LD07988p (Dmel\CG8578) in Drosophila melanogaster

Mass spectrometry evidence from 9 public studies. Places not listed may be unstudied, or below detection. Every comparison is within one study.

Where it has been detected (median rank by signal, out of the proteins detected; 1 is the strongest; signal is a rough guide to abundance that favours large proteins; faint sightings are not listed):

testis	no. 2800 of 5700 (1 study)
prepupa	no. 3000 of 6900 (1 study)
head	no. 2900 of 5800 (2 studies, 2600 to 3200)
larva	no. 2800 of 5100 (2 studies)

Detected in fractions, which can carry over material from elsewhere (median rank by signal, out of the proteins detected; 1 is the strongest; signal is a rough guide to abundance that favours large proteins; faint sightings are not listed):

L2-4 cells, final pellet	no. 850 of 3300 (1 study)

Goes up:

indirect flight muscles of adult Drosophila melanogaster; salm knockdown vs wild type: 2.1× (n=2)

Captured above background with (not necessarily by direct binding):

anti-Myc immunoprecipitates from Drosophila melanogaster S2 cells; Myc::Ecd del34 pull-down vs mock: 3.9× (n=4)
anti-GFP pull-downs from salivary glands of third instar Drosophila melanogaster larvae; MIM-Emerald pull-down vs yw control pull-down: 3.9× (n=4)

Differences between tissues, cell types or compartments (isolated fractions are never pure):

Drosophila melanogaster; jump muscle vs flight muscle: 1.6× higher (n=2)